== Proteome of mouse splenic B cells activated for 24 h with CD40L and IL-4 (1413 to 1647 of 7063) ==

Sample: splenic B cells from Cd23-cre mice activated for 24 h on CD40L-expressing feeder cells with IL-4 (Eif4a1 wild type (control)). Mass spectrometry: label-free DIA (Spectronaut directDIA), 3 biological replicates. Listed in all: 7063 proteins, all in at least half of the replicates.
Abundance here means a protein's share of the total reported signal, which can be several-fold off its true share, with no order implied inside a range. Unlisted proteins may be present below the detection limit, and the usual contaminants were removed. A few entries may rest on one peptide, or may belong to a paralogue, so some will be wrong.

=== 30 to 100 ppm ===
- Aarsd1 – Alanyl-tRNA editing protein Aarsd1 [Q3THG9]
- Acadm – Medium-chain specific acyl-CoA dehydrogenase, mitochondrial [P45952]
- Aco1 – Cytoplasmic aconitate hydratase [P28271]
- Acp1 – Low molecular weight phosphotyrosine protein phosphatase [Q9D358]
- Actr1b – Beta-centractin [Q8R5C5]
- Add1 – Alpha-adducin [Q9QYC0]
- Add3 – Gamma-adducin [Q9QYB5]
- Adrm1 – Proteasomal ubiquitin receptor ADRM1 [Q9JKV1]
- Afg2a – ATPase family gene 2 protein homolog A [Q3UMC0]
- Aim2 – Interferon-inducible protein AIM2 [Q91VJ1]
- Aip – AH receptor-interacting protein [O08915]
- Ap3b1 – AP-3 complex subunit beta-1 [Q9Z1T1]
- Ap3d1 – AP-3 complex subunit delta-1 [O54774]
- Apbb1ip – Amyloid beta A4 precursor protein-binding family B member 1-interacting protein [Q8R5A3]
- Apeh – Acylamino-acid-releasing enzyme [Q8R146]
- Appl1 – DCC-interacting protein 13-alpha [Q8K3H0]
- Arf4 – ADP-ribosylation factor 4 [P61750]
- Arfgap2 – ADP-ribosylation factor GTPase-activating protein 2 [Q99K28]
- Arhgap30 – Rho GTPase-activating protein 30 [Q640N3]
- Atl3 – Atlastin-3 [Q91YH5]
- Atp1b3 – Sodium/potassium-transporting ATPase subunit beta-3 [P97370]
- Basp1 – Brain acid soluble protein 1 [Q91XV3]
- Bcap31 – B-cell receptor-associated protein 31 [Q61335]
- Bccip – BRCA2 and CDKN1A-interacting protein [Q9CWI3]
- Bcl2l1 – Bcl-2-like protein 1 [Q64373]
- Blvra – Biliverdin reductase A [Q9CY64]
- Btaf1 – B-TFIID TATA-box-binding protein-associated factor 1 [E9QAE3]
- Bud23 – 18S rRNA (guanine-N(7))-methyltransferase [Q9CY21]
- Cab39 – Calcium-binding protein 39 [Q06138]
- Camsap1 – Calmodulin-regulated spectrin-associated protein 1 [A2AHC3]
- Cbr1 – Carbonyl reductase [NADPH] 1 [P48758]
- Cbx1 – Chromobox protein homolog 1 [P83917]
- Cbx5 – Chromobox protein homolog 5 [Q61686]
- Ccdc124 – Coiled-coil domain-containing protein 124 [Q9D8X2]
- Cd22 – B-cell receptor CD22 [P35329]
- Cd48 – CD48 antigen [P18181]
- Cdk4 – Cyclin-dependent kinase 4 [P30285]
- Cfdp1 – Craniofacial development protein 1 [O88271]
- Chlsn – Cholesin [Q9CXL3]
- Chtop – Chromatin target of PRMT1 protein [Q9CY57]
- Cisd2 – CDGSH iron-sulfur domain-containing protein 2 [Q9CQB5]
- Ckap4 – Cytoskeleton-associated protein 4 [Q8BMK4]
- Clint1 – Clathrin interactor 1 [Q99KN9]
- Clns1a – Methylosome subunit pICln [Q61189]
- Cmtr1 – Cap-specific mRNA (nucleoside-2'-O-)-methyltransferase 1 [Q9DBC3]
- Cops3 – COP9 signalosome complex subunit 3 [O88543]
- Cops5 – COP9 signalosome complex subunit 5 [O35864]
- Crip1 – Cysteine-rich protein 1 [P63254]
- Crkl – Crk-like protein [P47941]
- Crlf3 – Cytokine receptor-like factor 3 [Q9Z2L7]
- Csnk2b – Casein kinase II subunit beta [P67871]
- Cstf1 – Cleavage stimulation factor subunit 1 [Q99LC2]
- Cul5 – Cullin-5 [Q9D5V5]
- Cwc22 – Pre-mRNA-splicing factor CWC22 homolog [Q8C5N3]
- Dad1 – Dolichyl-diphosphooligosaccharide--protein glycosyltransferase subunit DAD1 [P61804]
- Dcaf13 – DDB1- and CUL4-associated factor 13 [Q6PAC3]
- Ddx10 – Probable ATP-dependent RNA helicase DDX10 [Q80Y44]
- Dennd4b – DENN domain-containing protein 4B [Q3U1Y4]
- Dhfr – Dihydrofolate reductase [P00375]
- Dhrs1 – Dehydrogenase/reductase SDR family member 1 [Q99L04]
- Dhx16 – DEAH (Asp-Glu-Ala-His) box polypeptide 16 [G3X8X0]
- Dhx29 – ATP-dependent RNA helicase DHX29 [Q6PGC1]
- Dhx8 – ATP-dependent RNA helicase DHX8 [A2A4P0]
- Dido1 – Death-inducer obliterator 1 [Q8C9B9]
- Dimt1 – Dimethyladenosine transferase [Q9D0D4]
- Dsp – Desmoplakin [E9Q557]
- Dync1li1 – Cytoplasmic dynein 1 light intermediate chain 1 [Q8R1Q8]
- Dynll1 – Dynein light chain 1, cytoplasmic [P63168]
- Eed – Polycomb protein EED [Q921E6]
- Eif2b4 – Translation initiation factor eIF2B subunit delta [Q61749]
- Eif2b5 – Translation initiation factor eIF2B subunit epsilon [Q8CHW4]
- Elp3 – Elongator complex protein 3 [Q9CZX0]
- Emc1 – ER membrane protein complex subunit 1 [Q8C7X2]
- Eps15 – Epidermal growth factor receptor substrate 15 [P42567]
- Evl – Ena/VASP-like protein [P70429]
- Exosc2 – Exosome complex component RRP4 [Q8VBV3]
- Fam98b – Protein FAM98B [Q80VD1]
- Fip1l1 – Pre-mRNA 3'-end-processing factor FIP1 [Q9D824]
- Fis1 – Mitochondrial fission 1 protein [Q9CQ92]
- Flii – Protein flightless-1 homolog [Q9JJ28]
- Gatad2b – Transcriptional repressor p66-beta [Q8VHR5]
- Gigyf2 – GRB10-interacting GYF protein 2 [Q6Y7W8]
- Glo1 – Lactoylglutathione lyase [Q9CPU0]
- Gmfb – Glia maturation factor beta [Q9CQI3]
- Golga5 – Golgin subfamily A member 5 [Q9QYE6]
- Gripap1 – GRIP1-associated protein 1 [Q8VD04]
- Gtf2f1 – General transcription factor IIF subunit 1 [Q3THK3]
- Gtf2f2 – General transcription factor IIF subunit 2 [Q8R0A0]
- Gvin1 – Interferon-induced very large GTPase 1 [Q80SU7]
- Hip1r – Huntingtin-interacting protein 1-related protein [Q9JKY5]
- Hmgn1 – Non-histone chromosomal protein HMG-14 [P18608]
- Hnrnph2 – Heterogeneous nuclear ribonucleoprotein H2 [P70333]
- Hsd17b4 – Peroxisomal multifunctional enzyme type 2 [P51660]
- Ighd – Immunoglobulin heavy constant delta [A0A0A6YW14]
- Imp4 – U3 small nucleolar ribonucleoprotein protein IMP4 [Q8VHZ7]
- Impdh1 – Inosine-5'-monophosphate dehydrogenase 1 [P50096]
- Ints3 – Integrator complex subunit 3 [Q7TPD0]
- Ipo9 – Importin-9 [Q91YE6]
- Ist1 – IST1 homolog [Q9CX00]
- Itpa – Inosine triphosphate pyrophosphatase [Q9D892]
- Itpr3 – Inositol 1,4,5-trisphosphate-gated calcium channel ITPR3 [P70227]
- Itsn2 – Intersectin-2 [Q9Z0R6]
- Ivd – Isovaleryl-CoA dehydrogenase, mitochondrial [Q9JHI5]
- Jak1 – Tyrosine-protein kinase JAK1 [P52332]
- Kctd12 – BTB/POZ domain-containing protein KCTD12 [Q6WVG3]
- Kpna1 – Importin subunit alpha-5 [Q60960]
- Krr1 – KRR1 small subunit processome component homolog [Q8BGA5]
- Limd2 – LIM domain-containing protein 2 [Q8BGB5]
- Lman1 – Protein ERGIC-53 [Q9D0F3]
- Lss – Lanosterol synthase [Q8BLN5]
- Ly75 – Lymphocyte antigen 75 [Q60767]
- Lyn – Tyrosine-protein kinase Lyn [P25911]
- Lypla2 – Acyl-protein thioesterase 2 [Q9WTL7]
- Manf – Mesencephalic astrocyte-derived neurotrophic factor [Q9CXI5]
- Map2k4 – Dual specificity mitogen-activated protein kinase kinase 4 [P47809]
- Mdc1 – Mediator of DNA damage checkpoint protein 1 [Q5PSV9]
- Mef2c – Myocyte-specific enhancer factor 2C [Q8CFN5]
- Mlec – Malectin [Q6ZQI3]
- Mphosph10 – U3 small nucleolar ribonucleoprotein protein MPP10 [Q810V0]
- Ms4a6c – Membrane-spanning 4-domains subfamily A member 6C [Q99N08]
- Myh11 – Myosin-11 [O08638]
- Myo18a – Unconventional myosin-XVIIIa [Q9JMH9]
- Naa10 – N-alpha-acetyltransferase 10 [Q9QY36]
- Ncbp3 – Nuclear cap-binding protein subunit 3 [Q8BZR9]
- Ncoa5 – Nuclear receptor coactivator 5 [Q91W39]
- Ndor1 – NADPH-dependent diflavin oxidoreductase 1 [A2AI05]
- Ndufa8 – NADH dehydrogenase [ubiquinone] 1 alpha subcomplex subunit 8 [Q9DCJ5]
- Ndufv2 – NADH dehydrogenase [ubiquinone] flavoprotein 2, mitochondrial [Q9D6J6]
- Ngdn – Neuroguidin [Q9DB96]
- Nhp2 – H/ACA ribonucleoprotein complex subunit 2 [Q9CRB2]
- Nip7 – 60S ribosome subunit biogenesis protein NIP7 homolog [Q9CXK8]
- Nle1 – Notchless protein homolog 1 [Q8VEJ4]
- Noc3l – Nucleolar complex protein 3 homolog [Q8VI84]
- Noc4l – Nucleolar complex protein 4 homolog [Q8BHY2]
- Nop53 – Ribosome biogenesis protein NOP53 [Q8BK35]
- Nop9 – Nucleolar protein 9 [Q8BMC4]
- Nucb1 – Nucleobindin-1 [Q02819]
- Nudt16l1 – Tudor-interacting repair regulator protein [Q8VHN8]
- Nup50 – Nuclear pore complex protein Nup50 [Q9JIH2]
- Nup54 – Nuclear pore complex protein Nup54 [Q8BTS4]
- Ociad1 – OCIA domain-containing protein 1 [Q9CRD0]
- Opa1 – Dynamin-like GTPase OPA1, mitochondrial [P58281]
- Oxsr1 – Serine/threonine-protein kinase OSR1 [Q6P9R2]
- Pafah1b3 – Platelet-activating factor acetylhydrolase IB subunit alpha1 [Q61205]
- Pak1ip1 – p21-activated protein kinase-interacting protein 1 [Q9DCE5]
- Pcyt2 – Ethanolamine-phosphate cytidylyltransferase [Q922E4]
- Pfdn6 – Prefoldin subunit 6 [Q03958]
- Pgam5 – Serine/threonine-protein phosphatase PGAM5, mitochondrial [Q8BX10]
- Pitpnb – Phosphatidylinositol transfer protein beta isoform [P53811]
- Pmm2 – Phosphomannomutase 2 [Q9Z2M7]
- Polr1b – DNA-directed RNA polymerase I subunit RPA2 [P70700]
- Polr1c – DNA-directed RNA polymerases I and III subunit RPAC1 [P52432]
- Ppie – Peptidyl-prolyl cis-trans isomerase E [Q9QZH3]
- Ppih – Peptidyl-prolyl cis-trans isomerase H [Q9D868]
- Ppp4r3b – Serine/threonine-protein phosphatase 4 regulatory subunit 3B [Q922R5]
- Prkacb – cAMP-dependent protein kinase catalytic subunit beta [P68181]
- Prkd2 – Serine/threonine-protein kinase D2 [Q8BZ03]
- Prkdc – DNA-dependent protein kinase catalytic subunit [P97313]
- Prp4k – Serine/threonine-protein kinase PRP4 homolog [Q61136]
- Psmb5 – Proteasome subunit beta type-5 [O55234]
- Pum1 – Pumilio homolog 1 [Q80U78]
- Pura – Transcriptional activator protein Pur-alpha [P42669]
- Pus1 – Pseudouridylate synthase 1 homolog [Q9WU56]
- Pycard – Apoptosis-associated speck-like protein containing a CARD [Q9EPB4]
- Pym1 – Partner of Y14 and mago [Q8CHP5]
- Rab18 – Ras-related protein Rab-18 [P35293]
- Rap1gds1 – Rap1 GTPase-GDP dissociation stimulator 1 [E9Q912]
- Rasal3 – RAS protein activator like-3 [Q8C2K5]
- Rbm15 – RNA-binding protein 15 [Q0VBL3]
- Rbm22 – Pre-mRNA-splicing factor RBM22 [Q8BHS3]
- Rbm26 – RNA-binding protein 26 [Q6NZN0]
- Rbm42 – RNA-binding protein 42 [Q91V81]
- Rfc5 – Replication factor C subunit 5 [Q9D0F6]
- Riox2 – Ribosomal oxygenase 2 [Q8CD15]
- Rpf2 – Ribosome production factor 2 homolog [Q9JJ80]
- Rpia – Ribose-5-phosphate isomerase [P47968]
- Rras2 – Ras-related protein R-Ras2 [P62071]
- Rrm2 – Ribonucleoside-diphosphate reductase subunit M2 [P11157]
- Rsu1 – Ras suppressor protein 1 [Q01730]
- Sar1a – Small COPII coat GTPase SAR1A [P36536]
- Scfd1 – Sec1 family domain-containing protein 1 [Q8BRF7]
- Sec24b – Sec24-related gene family, member B (S. cerevisiae) [Q80ZX0]
- Sec61a1 – Protein transport protein Sec61 subunit alpha isoform 1 [P61620]
- Selenoh – Selenoprotein H [Q3UQA7]
- Sf3a2 – Splicing factor 3A subunit 2 [Q62203]
- Sf3b4 – Splicing factor 3B subunit 4 [Q8QZY9]
- Skic8 – Superkiller complex protein 8 [Q9ERF3]
- Slc25a1 – Tricarboxylate transport protein, mitochondrial [Q8JZU2]
- Smarcb1 – SWI/SNF-related matrix-associated actin-dependent regulator of chromatin subfamily B member 1 [Q9Z0H3]
- Smc4 – Structural maintenance of chromosomes protein 4 [Q8CG47]
- Snap29 – Synaptosomal-associated protein 29 [Q9ERB0]
- Snx1 – Sorting nexin-1 [Q9WV80]
- Snx12 – Sorting nexin-12 [O70493]
- Snx6 – Sorting nexin-6 [Q6P8X1]
- Spcs3 – Signal peptidase complex subunit 3 [Q6ZWQ7]
- Sqstm1 – Sequestosome-1 [Q64337]
- Srpk1 – SRSF protein kinase 1 [O70551]
- Srpra – Signal recognition particle receptor subunit alpha [Q9DBG7]
- Srsf11 – Serine and arginine-rich-splicing factor 11 [Q3UIX4]
- Ssr4 – Translocon-associated protein subunit delta [Q62186]
- Stag1 – Cohesin subunit SA-1 [Q9D3E6]
- Strbp – Spermatid perinuclear RNA-binding protein [Q91WM1]
- Stt3b – Dolichyl-diphosphooligosaccharide--protein glycosyltransferase subunit STT3B [Q3TDQ1]
- Tes – Testin [P47226]
- Tex10 – Testis-expressed protein 10 [Q3URQ0]
- Tfam – Transcription factor A, mitochondrial [P40630]
- Thoc1 – THO complex subunit 1 [Q8R3N6]
- Thoc5 – THO complex subunit 5 homolog [Q8BKT7]
- Thumpd3 – tRNA (guanine(6)-N(2))-methyltransferase THUMP3 [P97770]
- Tm9sf2 – Transmembrane 9 superfamily member 2 [P58021]
- Tmed9 – Transmembrane emp24 domain-containing protein 9 [Q99KF1]
- Tpd52l2 – Tumor protein D54 [Q9CYZ2]
- Trmt6 – tRNA (adenine(58)-N(1))-methyltransferase non-catalytic subunit TRM6 [Q8CE96]
- Trrap – Transformation/transcription domain-associated protein [Q80YV3]
- Txndc5 – Thioredoxin domain-containing protein 5 [Q91W90]
- Ugp2 – UTP--glucose-1-phosphate uridylyltransferase [Q91ZJ5]
- Uqcr10 – Cytochrome b-c1 complex subunit 9 [Q8R1I1]
- Uqcrb – Cytochrome b-c1 complex subunit 7 [Q9D855]
- Utp3 – Something about silencing protein 10 [Q9JI13]
- Vapb – Vesicle-associated membrane protein-associated protein B [Q9QY76]
- Vps29 – Vacuolar protein sorting-associated protein 29 [Q9QZ88]
- Wdr18 – WD repeat-containing protein 18 [Q4VBE8]
- Wdr33 – pre-mRNA 3' end processing protein WDR33 [Q8K4P0]
- Wdr5 – WD repeat-containing protein 5 [P61965]
- Wdr77 – Methylosome protein WDR77 [Q99J09]
- Wdr82 – WD repeat-containing protein 82 [Q8BFQ4]
- Wnk1 – Serine/threonine-protein kinase WNK1 [P83741]
- Xpo7 – Exportin-7 [Q9EPK7]
- Yme1l1 – ATP-dependent zinc metalloprotease YME1L1 [O88967]
- Ythdf2 – YTH domain-containing family protein 2 [Q91YT7]
- Ythdf3 – YTH domain-containing family protein 3 [Q8BYK6]
- Zc3h11a – Zinc finger CCCH domain-containing protein 11A [Q6NZF1]
- Znf593 – Zinc finger protein 593 [Q9DB42]
- Znf638 – Zinc finger protein 638 [Q61464]
- Znf800 – Zinc finger protein 800 [Q0VEE6]